poly(A)-specific ribonuclease (Pop2), Drosophila melanogaster

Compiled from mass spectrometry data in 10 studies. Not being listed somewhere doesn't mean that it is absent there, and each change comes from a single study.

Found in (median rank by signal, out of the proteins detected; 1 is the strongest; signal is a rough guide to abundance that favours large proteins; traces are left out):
* prepupa: no. 1200 of 6900 (1 study)
* larva: no. 2200 of 5100 (2 studies, 1700 to 2700)
* S2R+ cells: no. 2100 of 4200 (1 study)
* testis: no. 2800 of 5700 (1 study)

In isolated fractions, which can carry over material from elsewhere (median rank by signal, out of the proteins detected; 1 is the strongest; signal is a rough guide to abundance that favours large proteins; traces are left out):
* embryo, nucleus: no. 960 of 3600 (1 study)

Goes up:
* dissected guts of adult female Drosophila melanogaster; P. entomophila infection (16 h) vs uninfected: 2.3x (n=5)

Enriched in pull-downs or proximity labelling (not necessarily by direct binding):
* anti-protein A pull-downs from cryo-milled Drosophila melanogaster embryos; NTAP-Ph pull-down vs mock pull-down: 4.1x (n=3)
* NeutrAvidin pull-downs of biotinylated proteins from fat body of non-ablated Drosophila melanogaster larvae, sampled at the 0 h time point; cytosolic V5-TurboID vs lacZ without TurboID: quantified only in cytosolic V5-TurboID (n=3)
* anti-GFP pull-downs from ovaries of transgenic Drosophila melanogaster flies; Hrp48-GFP pull-down vs GFP alone: quantified only in Hrp48 (n=3)
* anti-GFP pull-downs from ovaries of transgenic Drosophila melanogaster flies; Nanos-GFP pull-down vs GFP alone: quantified only in Nanos (n=3)
* anti-GFP pull-downs from salivary glands of third instar Drosophila melanogaster larvae; MIM-Emerald pull-down vs yw control pull-down: 4.4x (n=4)